NF-kappa-B inhibitor epsilon (NFKBIE), Homo sapiens

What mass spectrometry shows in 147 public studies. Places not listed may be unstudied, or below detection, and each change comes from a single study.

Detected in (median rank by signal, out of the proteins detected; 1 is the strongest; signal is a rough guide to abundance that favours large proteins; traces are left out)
  LOUCY cells  rank 720 of 3600 (1 study)
  MUTZ-3 cells  rank 1000 of 4200 (1 study)
  sperm  rank 1200 of 5000 (3 studies, 170 to 2800)
  Ramos cells  rank 1500 of 6700 (2 studies, 500 to 2500)
  Mast97 cells  rank 1900 of 8700 (1 study)
  mature monocyte-derived dendritic cells  rank 1500 of 3800 (1 study)
  monocyte-derived mature dendritic cells  rank 1600 of 3900 (1 study)
  LGG275 astrocytoma cells  rank 1900 of 5300 (1 study)
  mature monocyte-derived dendritic cells (Homo sapiens with human herpesvirus 1)  rank 1600 of 3800 (1 study)
  monocyte-derived mature dendritic cells (Homo sapiens with Human alphaherpesvirus 1)  rank 1800 of 3900 (1 study)
  KCNR cells  rank 2800 of 8700 (1 study)
  THP-1 macrophages  rank 2200 of 5200 (4 studies, 1700 to 3800)
  mature monocyte-derived dendritic cells (Homo sapiens with human herpesvirus 2)  rank 2000 of 3800 (1 study)
  monocytes  rank 2100 of 3900 (1 study)
  monocyte-derived mature dendritic cells (Homo sapiens with Human alphaherpesvirus 2)  rank 2100 of 3900 (1 study)
  MAST109 cells  rank 3100 of 8700 (1 study)
  JeKo-1 cells  rank 2600 of 5500 (1 study)
  urothelial cells  rank 3100 of 7500 (1 study)
  monocyte-derived macrophages  rank 2800 of 5800 (3 studies, 2200 to 3100)
  urothelial cells (Homo sapiens with BK polyomavirus)  rank 3200 of 7500 (1 study)
  K029A cells  rank 3100 of 6600 (1 study)
  LP-1 cells  rank 3400 of 8100 (1 study)
  EGI-1 cells  rank 2900 of 5800 (1 study)
  renal proximal tubular epithelial cells  rank 3400 of 7500 (1 study)
  head and neck squamous cell carcinoma tumor  rank 3800 of 9200 (1 study)
  renal proximal tubular epithelial cells (Homo sapiens with BK polyomavirus)  rank 3400 of 7500 (1 study)
  BT-474 cells  rank 3600 of 8000 (2 studies, 1000 to 6100)
  NB1 cells  rank 3700 of 8300 (2 studies, 3500 to 3900)
  HaCaT cells  rank 3300 of 6600 (1 study)
  cortical organoids  rank 2900 of 4900 (1 study)
  PC-3 cells  rank 3700 of 7700 (2 studies, 3400 to 3900)
  MD55A3 cells  rank 3700 of 7700 (1 study)
  blood outgrowth endothelial cells  rank 3800 of 8300 (1 study)
  Kasumi-1 cells  rank 2800 of 4500 (3 studies, 2400 to 3900)
  RC-K8 cells  rank 3800 of 7800 (1 study)
  endothelial colony forming cells  rank 3900 of 8300 (1 study)
  iPSC-derived microglia  rank 3400 of 6500 (1 study)
  MDA-MB-231 cells  rank 4200 of 9300 (5 studies, 2600 to 4500)
  cardiac endothelial cells  rank 4000 of 8400 (1 study)
  OCI-AML2 cells  rank 2900 of 4400 (1 study)
  peripheral blood mononuclear cells  rank 3300 of 5700 (2 studies, 2900 to 3700)
  T2 cells  rank 3000 of 4700 (1 study)
  lung endothelial cells  rank 4100 of 8500 (1 study)
  umbilical vein endothelial cells  rank 3600 of 6500 (1 study)
  HMy2.C1R cells  rank 4000 of 7700 (1 study)
  pelvis bone marrow  rank 3400 of 5500 (1 study)
  kidney endothelial cells  rank 4200 of 8500 (1 study)
  K562 cells  rank 4000 of 7700 (7 studies, 1500 to 4600)
  liver endothelial cells  rank 4200 of 8400 (1 study)
  aortic endothelial cells  rank 4300 of 8600 (1 study)
  mesenchymal stem cells  rank 4000 of 7500 (1 study)
  brain endothelial cells  rank 4300 of 8500 (1 study)
  OV81.2 cells  rank 4000 of 7200 (1 study)
  SK-MEL-28 cells  rank 4900 of 11000 (1 study)
  U2OS cells  rank 4200 of 7800 (6 studies, 3100 to 6300)
  KG-1 cells  rank 3700 of 6000 (1 study)
  OPM-2 cells  rank 4300 of 8100 (1 study)
  RPMI 8226 cells  rank 3300 of 4900 (1 study)
  OCI-Ly1 cells  rank 4300 of 7900 (1 study)
  SNU-423 cells  rank 3900 of 6600 (1 study)
  U937 cells  rank 3400 of 4900 (3 studies, 2700 to 4200)
  HUVEC  rank 4600 of 8900 (2 studies, 4100 to 5000)
  CD34+ hematopoietic stem/progenitor cells  rank 4100 of 7000 (1 study)
  HaCaT cells (Homo sapiens with Human alphaherpesvirus 1)  rank 3900 of 6600 (1 study)
  SH-SY5Y cells  rank 4700 of 9000 (4 studies, 3000 to 6100)
  JJN-3 cells  rank 4500 of 8400 (1 study)
  RCC4 cells  rank 3900 of 6300 (1 study)
  KBM-7 cells  rank 4300 of 7500 (1 study)
  MCF7 cells  rank 4600 of 8400 (2 studies, 4500 to 4700)
  SKM-1 cells  rank 3900 of 6000 (1 study)
  intestinal organoid monolayers (Homo sapiens with microbial community)  rank 4000 of 6300 (1 study)
  DLD-1 cells  rank 4900 of 9300 (2 studies, 4000 to 5900)
  pancreatic tumor  rank 4700 of 8200 (2 studies, 4500 to 4800)
  Hep3B2.1-7 cells  rank 4200 of 6600 (1 study)
  H441 cells  rank 4600 of 7700 (2 studies, 4200 to 5000)
  intestinal organoid monolayers  rank 4300 of 6300 (1 study)
  MM.1S cells  rank 4700 of 7600 (2 studies, 4500 to 4800)
  LM2 cells  rank 4600 of 7400 (1 study)
  mobilized peripheral blood CD34+ cells  rank 4900 of 8300 (1 study)
  cerebral organoids  rank 4500 of 6800 (3 studies, 1000 to 4800)
  H1299 cells  rank 4700 of 7500 (2 studies, 4500 to 4900)
  melanoma cells  rank 4700 of 7400 (1 study)
  NALM-6 cells  rank 5000 of 8100 (1 study)
  SUM159PT cells  rank 4700 of 7200 (1 study)
  Merkel cell carcinoma xenograft tumor (Homo sapiens with Mus musculus)  rank 5800 of 11000 (1 study)
  HEK293T cells  rank 4600 of 6800 (6 studies, 2500 to 5300)
  liver sinusoidal endothelial cells  rank 4600 of 6800 (1 study)
  metastatic pancreatic ductal adenocarcinoma tumor  rank 4800 of 7000 (1 study)
  PANC-1 cells  rank 5200 of 8400 (3 studies, 3300 to 5300)
  foreskin fibroblasts  rank 4900 of 7200 (1 study)
  SEM cells  rank 5200 of 8100 (1 study)
  iPSC-derived retinal pigment epithelium  rank 5100 of 7600 (1 study)
  QBI-293 cells  rank 4900 of 7000 (1 study)
  LNCaP cells  rank 5500 of 8800 (1 study)
  HMC3 cells  rank 5300 of 8200 (1 study)
  HEK293 cells  rank 5000 of 7100 (3 studies, 4800 to 6100)
  leukemic stem/progenitor cells  rank 5200 of 7800 (1 study)
  NCI-H660 cells  rank 5800 of 9500 (1 study)
  lymphoma cell lines  rank 5700 of 9100 (1 study)
  colorectal tumor  rank 6000 of 10000 (1 study)
  A431 cells  rank 5400 of 7900 (1 study)
  MDA-MB-468 cells  rank 6400 of 11000 (1 study)
  cultured cancer cells  rank 5600 of 8300 (1 study)
  A375 cells  rank 5700 of 8600 (2 studies, 5200 to 6100)
  ovarian tumor  rank 5900 of 8900 (1 study)
  iPSC-derived macrophages  rank 5900 of 9100 (1 study)
  kidney tubular epithelial cells  rank 6000 of 9200 (1 study)
  HT-29 cells  rank 6200 of 9400 (2 studies, 5800 to 6600)
  HCT116 cells  rank 6500 of 9900 (2 studies, 6100 to 6900)
  1321N1 cells  rank 7200 of 11000 (1 study)
  LS180 cells  rank 7300 of 11000 (1 study)
  Huh7 cells  rank 7400 of 11000 (1 study)

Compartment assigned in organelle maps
  cytosol  HEK293 cells, SGBS adipocytes, SGBS preadipocytes

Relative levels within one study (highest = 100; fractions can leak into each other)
  haematopoietic and lymphoid cancer cell lines 100, stomach cancer cell lines 52, kidney cancer cell lines 51, skin cancer cell lines 51, down to thyroid cancer cells 25
  HCC1187 cells 100, HCC1937 cells 94, HCC1569 cells 92, LCC2 cells 69, down to HCC70 cells 50
  SK-MEL-1 cells 100, SH-4 cells 51, A375 cells 43, SK-MEL-3 cells 40, down to G-361 cells 29

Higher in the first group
  SARS-CoV-2 infection (24 h) vs mock — human Calu-3 cells — 1.6-fold (n=3)
  embryoid body differentiation vs undifferentiated stem cells — embryoid bodies differentiated from human HS980 embryonic stem cells vs human HS980 embryonic stem cells — 1.5-fold (n=3)
  auxin-induced UPF1 depletion (24 h) vs DMSO — human HCT116 cells with auxin-inducible degron-tagged UPF1 — 1.8-fold (n=4)
  serum starvation (0.01% FBS, 1 day) vs complete medium — proliferative early-passage human IMR90 lung fibroblasts — 1.6-fold (n=3)
  Ngn2-induced neurons (18 days) vs hiPSCs — human hiPSC-derived Ngn2-induced neurons vs human hiPSCs — 2.2-fold (n=2)
  day 6 vs day 0 of neuronal differentiation — H9 human embryonic stem cells differentiating into induced neurons by NGN2 induction — 1.4-fold (n=2)
  day 8 vs day 0 of neuronal differentiation — H9 human embryonic stem cells differentiating into induced neurons by NGN2 induction — 2.3-fold (n=2)
  day 10 vs day 0 of neuronal differentiation — H9 human embryonic stem cells differentiating into induced neurons by NGN2 induction — 2.5-fold (n=2)
  day 12 vs day 0 of neuronal differentiation — H9 human embryonic stem cells differentiating into induced neurons by NGN2 induction — 1.8-fold (n=2)
  RNF19B activation vs non-targeting control, both after CTL019 CAR-T cells — human JeKo-1 mantle cell lymphoma cells with CRISPR activation — 1.6-fold (n=3)
  10 nM R1881 vs ethanol vehicle — human LNCaP cells grown in charcoal-stripped serum medium — 1.7-fold (n=3)
  TGF-β1 (10 days) vs untreated — human MCF10A cells — 1.3-fold (n=2)
  M1 polarization (LPS + IFN-gamma) vs M2 polarization (IL-4 + IL-13) — in vitro polarized macrophages derived from blood monocytes of healthy donors — 1.7-fold (n=3)
  PC3 prostate cancer cells vs benign RWPE-1 cells, both in MEM — human PC3 prostate cancer cells vs human RWPE-1 benign prostate epithelial cells — 2.2-fold (n=3)
  differentiation for 10 days vs undifferentiated, wild type — human SH-SY5Y neuroblastoma cells — 1.5-fold (n=3)
  Pladienolide B (1.5 nM, 48 h) vs untreated — human SW620 colorectal adenocarcinoma cells — 1.5-fold (n=3)
  prostratin vs untreated — human U1 promonocytic cells latently infected with HIV-1 — 1.4-fold (n=3)

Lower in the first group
  osteogenic induction for 14 days vs growth medium (day 0), mock control cells — human ASC/TERT1 adipose-derived mesenchymal stem cells carrying an empty vector — 1.8-fold (n=3)
  osteogenic induction for 14 days vs growth medium (day 0), control shRNA cells — human ASC/TERT1 adipose-derived mesenchymal stem cells carrying a control shRNA vector — 2.2-fold (n=3)
  Sendai virus infection vs uninfected — subcellular fractions of human fibroblast cells — 2-fold (n=3)
  Sendai virus (4 h) vs uninfected — human fibroblast cells — 1.7-fold (n=2)
  Sendai virus (6 h) vs uninfected — human fibroblast cells — 2.7-fold (n=2)
  Sendai virus (8 h) vs uninfected — human fibroblast cells — 1.5-fold (n=2)
  chronic heat stress 39 °C for 1 day vs 37 °C, wild type — human HEK293T cells — 1.5-fold (n=3)
  NDUFB10 knockout vs wild type — human HEK293T cells — quantified only in wild type (n=3)
  venetoclax-azacitidine resistant subline vs parental — human HL-60 acute myeloid leukemia cells — 1.6-fold (n=4)
  DMAG-17 (3 days) vs untreated — proliferative early-passage human IMR90 lung fibroblasts — 2.7-fold (n=3)
  LNCaP prostate cancer cells vs benign RWPE-1 cells, both in MEM — human LNCaP prostate cancer cells vs human RWPE-1 benign prostate epithelial cells — quantified only in RWPE-1 MEM (n=3)
  100 nM crenolanib vs DMSO control — human MOLM-14 acute myeloid leukemia cells — 1.8-fold (n=3)
  crenolanib plus HPI-1 combination vs DMSO control — human MOLM-14 acute myeloid leukemia cells — 1.4-fold (n=3)
  MVA infection (4 h) vs mock-infected (4 h) — PMA-differentiated human THP-1 macrophages — 7.6-fold (n=2)
  MVA infection (12 h) vs mock-infected (12 h) — PMA-differentiated human THP-1 macrophages — 18-fold (n=2)
  MVA infection with cytosine arabinoside (12 h) vs mock-infected (12 h) — PMA-differentiated human THP-1 macrophages — 14-fold (n=2)
  heat-inactivated MVA (12 h) vs mock-infected (12 h) — PMA-differentiated human THP-1 macrophages — 1.9-fold (n=2)
  temozolomide for 6 days vs untreated — human U251 glioblastoma cells under continuous temozolomide treatment — 2.3-fold (n=5)

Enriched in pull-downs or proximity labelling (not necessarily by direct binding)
  PSMA4-BirA* pull-down vs BirA* alone — streptavidin pull-downs from human HEK293T (Flp-In T-REx 293) cells with tetracycline-induced expression of the biotin ligase BirA*, grown with biotin — 4.3-fold (n=4)
  PSMC2-BirA* pull-down vs BirA* alone — streptavidin pull-downs from human HEK293T (Flp-In T-REx 293) cells with tetracycline-induced expression of the biotin ligase BirA*, grown with biotin — 4.9-fold (n=4)
  wild-type ZFP36L1-APEX2 pull-down vs GFP-APEX2 control — streptavidin pull-downs of APEX2-labelled proteins from human HEK293T cells expressing APEX2 fusion constructs — 2.9-fold (n=3)
  G3BP1-APEX vs NES-APEX pull-down, both with DMSO and arsenate stress — streptavidin pull-downs of APEX-biotinylated proteins from tetracycline-induced human U2OS cells under sodium arsenate stress — 2.3-fold (n=3)
  G3BP1-APEX vs NES-APEX pull-down, both with QUMA-1 and arsenate stress — streptavidin pull-downs of APEX-biotinylated proteins from tetracycline-induced human U2OS cells under sodium arsenate stress — 2.5-fold (n=4)

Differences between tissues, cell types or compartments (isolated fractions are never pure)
  nucleus vs cytosol, resting cells — Homo sapiens CD4+ T cells — 3.2-fold lower (n=3)
  membrane/organelle fraction vs cytosol, resting cells — Homo sapiens CD4+ T cells — 2-fold lower (n=3)
  HepG2 cells vs PH5CH hepatocytes — Homo sapiens — 2.9-fold lower (n=3)
  HLE cells vs PH5CH hepatocytes — Homo sapiens — 2.3-fold lower (n=3)

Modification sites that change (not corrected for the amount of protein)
  S180 phosphorylation (O00221): vvDD-IL2 vaccinia virus infection vs mock — human PANC-1 pancreatic carcinoma cells — 1.4-fold lower (n=4)
  Y155 tyrosine phosphorylation (O00221): CSK inhibitor (15 min) vs DMSO — human DOHH2 B-cell lymphoma cells — 1.7-fold lower (n=3)